**SAC6, Phosphoinositide phosphatase SAC6, Arabidopsis thaliana**

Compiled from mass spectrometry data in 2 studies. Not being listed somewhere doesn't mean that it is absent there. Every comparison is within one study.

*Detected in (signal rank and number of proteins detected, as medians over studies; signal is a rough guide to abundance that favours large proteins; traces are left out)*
• mature pollen; #1800 of 3700 (1 study)

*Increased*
• Arabidopsis thaliana Col-0 plants; carbon starvation vs control with carbon: 2.6x (n=4)
• Arabidopsis thaliana plants; carbon starvation vs control with carbon, in atg5 knockout: 1.7x (n=4)
• Arabidopsis thaliana plants; nitrogen starvation vs control with nitrogen, in atg5 knockout: 1.5x (n=4)
• Arabidopsis thaliana plants; carbon starvation vs control with carbon, in atg7 knockout: 2.4x (n=4)
• Arabidopsis thaliana plants; nitrogen starvation vs control with nitrogen, in atg7 knockout: 1.6x (n=4)